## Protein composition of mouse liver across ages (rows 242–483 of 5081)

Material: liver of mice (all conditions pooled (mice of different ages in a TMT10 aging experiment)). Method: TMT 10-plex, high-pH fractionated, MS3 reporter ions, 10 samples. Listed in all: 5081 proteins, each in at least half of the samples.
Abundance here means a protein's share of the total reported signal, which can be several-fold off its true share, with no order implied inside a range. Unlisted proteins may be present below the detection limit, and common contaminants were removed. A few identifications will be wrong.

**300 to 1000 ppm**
* Aadac (Arylacetamide deacetylase)
* Aadat (Kynurenine/alpha-aminoadipate aminotransferase, mitochondrial)
* Abat (4-aminobutyrate aminotransferase, mitochondrial)
* Abcb11 (Bile salt export pump)
* Acaa1a (3-ketoacyl-CoA thiolase A, peroxisomal)
* Acaca (Acetyl-CoA carboxylase 1)
* Acadm (Medium-chain specific acyl-CoA dehydrogenase, mitochondrial)
* Acat2 (Acetyl-CoA acetyltransferase, cytosolic)
* Acta2 (Actin, aortic smooth muscle)
* Agxt (Alanine--glyoxylate aminotransferase)
* Agxt2 (Alanine--glyoxylate aminotransferase 2, mitochondrial)
* Ak3 (GTP:AMP phosphotransferase AK3, mitochondrial)
* Akr1c13 (Aldo-keto reductase family 1 member C13)
* Akr1c18/Akr1c6 (Aldo-keto reductase family 1 member C18)
* Akr1d1 (Aldo-keto reductase family 1 member D1)
* Aldh1b1 (Aldehyde dehydrogenase X, mitochondrial)
* Aldoa (Fructose-bisphosphate aldolase A)
* Amdhd1 (Probable imidazolonepropionase)
* Ap1b1/Ap2b1 (AP-1 complex subunit beta-1)
* Ap2a2 (AP-2 complex subunit alpha-2)
* Apob (Apolipoprotein B-100)
* Apoe (Apolipoprotein E)
* Arf1/Arf5 (ADP-ribosylation factor 1)
* Atp2a2 (Sarcoplasmic/endoplasmic reticulum calcium ATPase 2)
* Atp5pb (ATP synthase peripheral stalk subunit b, mitochondrial)
* Atp5pf (ATP synthase peripheral stalk subunit F6, mitochondrial)
* Atp5po (ATP synthase peripheral stalk subunit OSCP, mitochondrial)
* Bbox1 (Gamma-butyrobetaine dioxygenase)
* Bcap31 (B-cell receptor-associated protein 31)
* Bdh1 (D-beta-hydroxybutyrate dehydrogenase, mitochondrial)
* Blvrb (Flavin reductase (NADPH))
* C1qbp (Complement component 1 Q subcomponent-binding protein, mitochondrial)
* Ca2 (Carbonic anhydrase 2)
* Canx (Calnexin)
* Cbr1 (Carbonyl reductase [NADPH] 1)
* Cbs (Cystathionine beta-synthase)
* Cct3 (T-complex protein 1 subunit gamma)
* Cct5 (T-complex protein 1 subunit epsilon)
* Cct6a (T-complex protein 1 subunit zeta)
* Ces2a (Pyrethroid hydrolase Ces2a)
* Ces3a/Ces3b (Carboxylesterase 3A)
* Cfl1 (Cofilin-1)
* Chdh (Choline dehydrogenase, mitochondrial)
* Cisd1 (CDGSH iron-sulfur domain-containing protein 1)
* Cndp2 (Cytosolic non-specific dipeptidase)
* Copa (Coatomer subunit alpha)
* Cox5b (Cytochrome c oxidase subunit 5B, mitochondrial)
* Cpt1a (Carnitine O-palmitoyltransferase 1, liver isoform)
* Cpt2 (Carnitine O-palmitoyltransferase 2, mitochondrial)
* Crot (Peroxisomal carnitine O-octanoyltransferase)
* Cryz (Quinone oxidoreductase)
* Cs (Citrate synthase, mitochondrial)
* Ctsd (Cathepsin D)
* Cyb5r3 (NADH-cytochrome b5 reductase 3)
* Cyp27a1 (Sterol 26-hydroxylase, mitochondrial)
* Cyp2a12 (Cytochrome P450 2A12)
* Cyp2a5 (Cytochrome P450 2A5)
* Cyp2c29 (Cytochrome P450 2C29)
* Cyp2c37/Cyp2c54/Cyp2c50 (Cytochrome P450 2C37)
* Cyp2c40 (Cytochrome P450 2C40)
* Cyp2c54/Cyp2c38 (Cytochrome P450 2C54)
* Cyp2c70/Cyp2c54/Cyp2c50 (Cytochrome P450 2C70)
* Cyp2d11/Cyp2d10/Cyp2d9 (Cytochrome P450 2D11)
* Cyp2d9 (Cytochrome P450 2D9)
* Dars1 (Aspartate--tRNA ligase, cytoplasmic)
* Dbt (Lipoamide acyltransferase component of branched-chain alpha-keto acid dehydrogenase complex, mitochondrial)
* Decr1 (2,4-dienoyl-CoA reductase [(3E)-enoyl-CoA-producing], mitochondrial)
* Dhdh (Trans-1,2-dihydrobenzene-1,2-diol dehydrogenase)
* Dhrs4 (Dehydrogenase/reductase SDR family member 4)
* Dlst (Dihydrolipoyllysine-residue succinyltransferase component of 2-oxoglutarate dehydrogenase complex, mitochondrial)
* Dpys (Dihydropyrimidinase)
* Dstn (Destrin)
* Eci1 (Enoyl-CoA delta isomerase 1, mitochondrial)
* Eef1d (Elongation factor 1-delta)
* Eef1g (Elongation factor 1-gamma)
* Eif3a (Eukaryotic translation initiation factor 3 subunit A)
* Eif4a1/Eif4a2 (Eukaryotic initiation factor 4A-I)
* Eif4g1 (Eukaryotic translation initiation factor 4 gamma 1)
* Erap1 (Endoplasmic reticulum aminopeptidase 1)
* Erp44 (Endoplasmic reticulum resident protein 44)
* Esd (S-formylglutathione hydrolase)
* Fkbp4 (Peptidyl-prolyl cis-trans isomerase FKBP4)
* Flnb (Filamin-B)
* Galm (Galactose mutarotase)
* Ganab (Neutral alpha-glucosidase AB)
* Gclc (Glutamate--cysteine ligase catalytic subunit)
* Gk (Glycerol kinase)
* Gldc (Glycine dehydrogenase (decarboxylating), mitochondrial)
* Glyat (Glycine N-acyltransferase)
* Got1 (Aspartate aminotransferase, cytoplasmic)
* Gpt (Alanine aminotransferase 1)
* Gpt2 (Alanine aminotransferase 2)
* Grhpr (Glyoxylate reductase/hydroxypyruvate reductase)
* Grpel1 (GrpE protein homolog 1, mitochondrial)
* Gstk1 (Glutathione S-transferase kappa 1)
* Gstm2 (Glutathione S-transferase Mu 2)
* Gsto1 (Glutathione S-transferase omega-1)
* Gstt1 (Glutathione S-transferase theta-1)
* H1-4/H1-1/H1-2/… (Histone H1.4)
* Hacl1 (2-hydroxyacyl-CoA lyase 1)
* Hadh (Hydroxyacyl-coenzyme A dehydrogenase, mitochondrial)
* Hgd (Homogentisate 1,2-dioxygenase)
* Hibch (3-hydroxyisobutyryl-CoA hydrolase, mitochondrial)
* Hmgcl (Hydroxymethylglutaryl-CoA lyase, mitochondrial)
* Hmgcs1/Hmgcs2 (Hydroxymethylglutaryl-CoA synthase, cytoplasmic)
* Hnrnpa2b1 (Heterogeneous nuclear ribonucleoproteins A2/B1)
* Hnrnpk (Heterogeneous nuclear ribonucleoprotein K)
* Hnrnpu (Heterogeneous nuclear ribonucleoprotein U)
* Hsd17b10 (3-hydroxyacyl-CoA dehydrogenase type-2)
* Ide (Insulin-degrading enzyme)
* Immt (MICOS complex subunit Mic60)
* Inmt (Indolethylamine N-methyltransferase)
* Isoc2a (Isochorismatase domain-containing protein 2A)
* Kng1 (Kininogen-1)
* Kyat3 (Kynurenine--oxoglutarate transaminase 3)
* Lactb2 (Endoribonuclease LACTB2)
* Letm1 (Mitochondrial proton/calcium exchanger protein)
* Lmna (Prelamin-A/C)
* Lonp1 (Lon protease homolog, mitochondrial)
* Lrp1 (Prolow-density lipoprotein receptor-related protein 1)
* Lrpprc (Leucine-rich PPR motif-containing protein, mitochondrial)
* Lta4h (Leukotriene A-4 hydrolase)
* Mettl26 (Methyltransferase-like 26)
* Mmut (Methylmalonyl-CoA mutase, mitochondrial)
* Msra (Mitochondrial peptide methionine sulfoxide reductase)
* Mtarc2 (Mitochondrial amidoxime reducing component 2)
* Mtco2 (Cytochrome c oxidase subunit 2)
* Mvp (Major vault protein)
* Myh11/Myh9/Myh14/… (Myosin-11)
* Ncl (Nucleolin)
* Ndrg2 (Protein NDRG2)
* Ndufv2 (NADH dehydrogenase [ubiquinone] flavoprotein 2, mitochondrial)
* Nherf1 (Na(+)/H(+) exchange regulatory cofactor NHE-RF1)
* Nit2 (Omega-amidase NIT2)
* Nqo2 (Ribosyldihydronicotinamide dehydrogenase [quinone])
* Ogdh (2-oxoglutarate dehydrogenase complex component E1)
* Opa1 (Dynamin-like GTPase OPA1, mitochondrial)
* Oplah (5-oxoprolinase)
* Pa2g4 (Proliferation-associated protein 2G4)
* Pabpc1 (Polyadenylate-binding protein 1)
* Papss2 (Bifunctional 3'-phosphoadenosine 5'-phosphosulfate synthase 2)
* Pbld1/Pbld2 (Phenazine biosynthesis-like domain-containing protein 1)
* Pcca (Propionyl-CoA carboxylase alpha chain, mitochondrial)
* Pccb (Propionyl-CoA carboxylase beta chain, mitochondrial)
* Pcyt2 (Ethanolamine-phosphate cytidylyltransferase)
* Pdhb (Pyruvate dehydrogenase E1 component subunit beta, mitochondrial)
* Pdia6 (Protein disulfide-isomerase A6)
* Pecr (Peroxisomal trans-2-enoyl-CoA reductase)
* Pgam1 (Phosphoglycerate mutase 1)
* Pgd (6-phosphogluconate dehydrogenase, decarboxylating)
* Pgrmc1 (Membrane-associated progesterone receptor component 1)
* Phb1 (Prohibitin 1)
* Phb2 (Prohibitin-2)
* Pipox (Peroxisomal sarcosine oxidase)
* Pkm (Pyruvate kinase PKM)
* Plec (Plectin)
* Pls3 (Plastin-3)
* Pnp (Purine nucleoside phosphorylase)
* Pon1 (Serum paraoxonase/arylesterase 1)
* Ppib (Peptidyl-prolyl cis-trans isomerase B)
* Prdx3 (Thioredoxin-dependent peroxide reductase, mitochondrial)
* Prep (Prolyl endopeptidase)
* Prkcsh (Glucosidase 2 subunit beta)
* Psap (Prosaposin)
* Psma7 (Proteasome subunit alpha type-7)
* Psmc2 (26S proteasome regulatory subunit 7)
* Psmc3 (26S proteasome regulatory subunit 6A)
* Psmc5 (26S proteasome regulatory subunit 8)
* Psmd1 (26S proteasome non-ATPase regulatory subunit 1)
* Psmd11 (26S proteasome non-ATPase regulatory subunit 11)
* Psme1 (Proteasome activator complex subunit 1)
* Ptk2 (Focal adhesion kinase 1)
* Ptms (Parathymosin)
* Qprt (Nicotinate-nucleotide pyrophosphorylase [carboxylating])
* Rab1a (Ras-related protein Rab-1A)
* Rad23b/Rad23a (UV excision repair protein RAD23 homolog B)
* Rdh7 (Retinol dehydrogenase 7)
* Rnh1 (Ribonuclease inhibitor)
* Rpl10 (Large ribosomal subunit protein uL16)
* Rpl10a (Large ribosomal subunit protein uL1)
* Rpl12 (Large ribosomal subunit protein uL11)
* Rpl13 (Large ribosomal subunit protein eL13)
* Rpl13a (Large ribosomal subunit protein uL13)
* Rpl18 (Large ribosomal subunit protein eL18)
* Rpl18a (Large ribosomal subunit protein eL20)
* Rpl23a (Large ribosomal subunit protein uL23)
* Rpl28 (Large ribosomal subunit protein eL28)
* Rpl3 (Large ribosomal subunit protein uL3)
* Rpl31 (Large ribosomal subunit protein eL31)
* Rpl5 (Large ribosomal subunit protein uL18)
* Rpl7 (Large ribosomal subunit protein uL30)
* Rpl7a (Large ribosomal subunit protein eL8)
* Rplp2 (Large ribosomal subunit protein P2)
* Rpn1 (Dolichyl-diphosphooligosaccharide--protein glycosyltransferase subunit 1)
* Rps10 (Small ribosomal subunit protein eS10)
* Rps11 (Small ribosomal subunit protein uS17)
* Rps12 (Small ribosomal subunit protein eS12)
* Rps13 (Small ribosomal subunit protein uS15)
* Rps15 (Small ribosomal subunit protein uS19)
* Rps17 (Small ribosomal subunit protein eS17)
* Rps19 (Small ribosomal subunit protein eS19)
* Rps24 (Small ribosomal subunit protein eS24)
* Rps4x (Small ribosomal subunit protein eS4)
* Rps6 (Small ribosomal subunit protein eS6)
* Rps8 (Small ribosomal subunit protein eS8)
* Rps9 (Small ribosomal subunit protein uS4)
* Rpsa (Small ribosomal subunit protein uS2)
* Sdha (Succinate dehydrogenase [ubiquinone] flavoprotein subunit, mitochondrial)
* Sdhb (Succinate dehydrogenase [ubiquinone] iron-sulfur subunit, mitochondrial)
* Sds (L-serine dehydratase/L-threonine deaminase)
* Sec14l2 (SEC14-like protein 2)
* Sec14l4 (SEC14-like protein 4)
* Sec31a (Protein transport protein Sec31A)
* Shmt1 (Serine hydroxymethyltransferase, cytosolic)
* Slc25a20 (Mitochondrial carnitine/acylcarnitine carrier protein)
* Slc25a4/Slc25a5 (ADP/ATP translocase 1)
* Slc27a5 (Long-chain fatty acid transport protein 5)
* Sptbn1 (Spectrin beta chain, non-erythrocytic 1)
* Sult1d1 (Sulfotransferase 1 family member D1)
* Syncrip (Heterogeneous nuclear ribonucleoprotein Q)
* Tars1 (Threonine--tRNA ligase 1, cytoplasmic)
* Tcp1 (T-complex protein 1 subunit alpha)
* Tgm2 (Protein-glutamine gamma-glutamyltransferase 2)
* Tmt1b (Thiol S-methyltransferase TMT1B)
* Tpm3/Tpm1 (Tropomyosin alpha-3 chain)
* Trap1 (Heat shock protein 75 kDa, mitochondrial)
* Tst (Thiosulfate sulfurtransferase)
* Tuba1c (Tubulin alpha-1C chain)
* Tuba4a (Tubulin alpha-4A chain)
* Tuba8/Tubal3/Tuba1c/… (Tubulin alpha-8 chain)
* Tubb4a/Tubb4b (Tubulin beta-4A chain)
* Txn (Thioredoxin)
* Ugdh (UDP-glucose 6-dehydrogenase)
* Ugt2a3 (UDP-glucuronosyltransferase 2A3)
* Uqcrc1 (Cytochrome b-c1 complex subunit 1, mitochondrial)
* Uso1 (General vesicular transport factor p115)
* Vdac1 (Non-selective voltage-gated ion channel VDAC1)
* Vim (Vimentin)
* Vwa8 (von Willebrand factor A domain-containing protein 8)
* Xdh (Xanthine dehydrogenase/oxidase)
* Ywhag (14-3-3 protein gamma)
* Ywhaz (14-3-3 protein zeta/delta)